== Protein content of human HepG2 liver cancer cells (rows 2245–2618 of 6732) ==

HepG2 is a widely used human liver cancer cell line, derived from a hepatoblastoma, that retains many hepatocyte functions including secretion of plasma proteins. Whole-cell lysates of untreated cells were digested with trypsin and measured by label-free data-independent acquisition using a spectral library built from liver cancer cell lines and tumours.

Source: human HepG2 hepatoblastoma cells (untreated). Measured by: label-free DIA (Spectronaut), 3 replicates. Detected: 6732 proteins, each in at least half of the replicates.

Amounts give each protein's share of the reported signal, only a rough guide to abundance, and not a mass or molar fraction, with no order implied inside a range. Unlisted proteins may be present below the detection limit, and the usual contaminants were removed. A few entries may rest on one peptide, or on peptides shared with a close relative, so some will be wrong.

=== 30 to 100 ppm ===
- ACAD8
- ADD1
- ADNP
- AFF4
- AGFG2
- AHCYL1
- AHCYL2
- AIDA
- AIG1
- AJUBA
- AK1
- AP1G1
- APAF1
- APOL1
- ARHGAP17
- ARHGEF1
- ARID1A
- ASL
- ASS1
- ATP11A
- ATP2B4
- ATP6V1A
- ATRIP
- B3GAT3
- B4GALT1
- BCAS2
- BCL2L1
- BCL7C
- BNIP1
- BOLA2
- BRD4
- CAMK2D
- CASK
- CASP3
- CBR4
- CBX8
- CCDC85C
- CCDC86
- CD2BP2
- CD74
- CDC42EP4
- CDC73
- CDH2
- CDHR2
- CDK5RAP3
- CDKN2AIP
- CEBPB
- CHCHD6
- CHMP5
- CHMP6
- CLDN6
- CLIP2
- CMAS
- CNOT1
- COG5
- COG6
- COPS8
- COX11
- COX6A1
- COX7A2L
- CRYL1
- CSK
- CUL4B
- CYP51A1
- CYRIB
- CYTH2
- DBNL
- DBT
- DCAKD
- DDB2
- DDT
- DDX39A
- DDX6
- DENR
- DHX16
- DHX37
- DLG1
- DNAAF2
- DNAJC7
- DNAJC9
- DNTTIP2
- DPP4
- DUT
- EFHD2
- EHD3
- EIF1
- EIF2AK2
- EIF2B4
- EIF4B
- ELP3
- ENO2
- EPDR1
- EPHA2
- ERAL1
- ERGIC3
- ERO1B
- EVA1A
- FAF1
- FAM98A
- FKBP14
- FLII
- FMO5
- FNDC1
- FNDC3A
- FOXRED1
- FRG1
- FRY
- FUCA2
- G6PC3
- GATB
- GBE1
- GCLC
- GEMIN2
- GFM2
- GIGYF2
- GNB2
- GOSR2
- GPAA1
- GPC6
- GPS1
- GRB7
- GRSF1
- GTPBP3
- HARS2
- HCCS
- HEXIM1
- HLA-G
- HMGA1
- HPCAL1
- HSD17B13
- IBA57
- ICA1
- IDH3B
- IDH3G
- IDI1
- IGF1R
- IGFBP3
- INSR
- IPO7
- IREB2
- IRF2BPL
- IST1
- ITGA1
- JMJD6
- KCTD20
- KDELR1
- KDM5A
- KIF2A
- KPNA1
- KPNA4
- LAMP1
- LARP7
- LARS2
- LAS1L
- LLGL2
- LMO7
- LRBA
- LRRC1
- LRWD1
- LSM14A
- LSR
- LYRM4
- MAGT1
- MARS2
- MBD3
- MCEE
- MCM4
- MCTS1
- MDN1
- MECR
- METTL1
- METTL3
- MFAP1
- MFF
- MFSD1
- MGAT2
- MGST3
- MIEN1
- MIPEP
- MLXIPL
- MPC1
- MPHOSPH10
- MPZL1
- MRGBP
- MRPL14
- MRPL27
- MRPL3
- MRPL35
- MRPL48
- MRPL54
- MRPL55
- MRPS12
- MRPS18B
- MRPS2
- MRPS25
- MT-ND1
- MTHFS
- MVD
- MYH14
- MYO1D
- NAGA
- NAPA
- NAT14
- NAXE
- NDUFV2
- NELFB
- NELFE
- NGLY1
- NHLRC2
- NIBAN2
- NKRF
- NMNAT1
- NOL7
- NOL9
- NOP2
- NPLOC4
- NQO1
- NRM
- NTMT1
- NUDCD1
- NXF1
- PAIP1
- PBDC1
- PDE6D
- PDLIM7
- PIGM
- PLEKHO1
- PLSCR1
- POLR1C
- POLR1E
- POLR1G
- POLR3A
- POLR3F
- PPIE
- PPIL4
- PPP2CA
- PPP2R2A
- PPP3CA
- PPP4R3A
- PPP5C
- PREP
- PREX1
- PRNP
- PRP4K
- PRPF31
- PSMG1
- PTMS
- PUM3
- PUS7
- PVR
- QPRT
- RAB27A
- RANBP6
- RAP2B
- RBBP6
- RCN1
- RDH14
- REEP5
- RELN
- RHOG
- RHOT1
- RING1
- RIT1
- RMND1
- RNF31
- RNF40
- RPA3
- RPL29
- RSL24D1
- RSU1
- SCYL1
- SEC16A
- SEC24D
- SEC61A1
- SEPTIN5
- SERPINB9
- SETD3
- SHMT1
- SHPK
- SLC25A20
- SLC26A6
- SLC29A1
- SLC35E1
- SLC44A1
- SLC4A7
- SLC5A6
- SLC7A1
- SMAP
- SMARCE1
- SMC2
- SMC6
- SNX1
- SOAT1
- SPAG9
- SPNS1
- SPOUT1
- SPRY4
- SPRYD4
- SQSTM1
- STAMBPL1
- STAT3
- STBD1
- STIM1
- STK26
- STX5
- STXBP2
- STXBP3
- SUGP2
- SUPT5H
- SURF6
- TACC1
- TARS2
- TBCB
- TBL1XR1
- TCEA3
- TDRD15
- TEX10
- TFG
- TGS1
- THOC1
- THOP1
- THYN1
- TIMM13
- TIMM17B
- TIPRL
- TLR6
- TMEM115
- TMEM126A
- TMEM165
- TMEM201
- TMEM45B
- TMT1B
- TMUB1
- TNFRSF10B
- TNS3
- TOMM34
- TP53BP1
- TPD52
- TRAM1
- TRAPPC3
- TTC1
- TUBG1
- TXNL1
- TXNRD2
- UBE4A
- UBFD1
- UBLCP1
- UBR5
- UFM1
- UGT1A3
- USP34
- UTP14A
- UTP18
- UTP3
- VASN
- VPS26A
- VPS45
- WAPL
- WARS1
- WBP11
- WDR3
- WDR33
- WTAP
- XAB2
- XPO7
- XPOT
- YKT6
- YLPM1
- YME1L1
- YTHDF3
- ZC3H14
- ZC3HC1
- ZMAT2
- ZNF326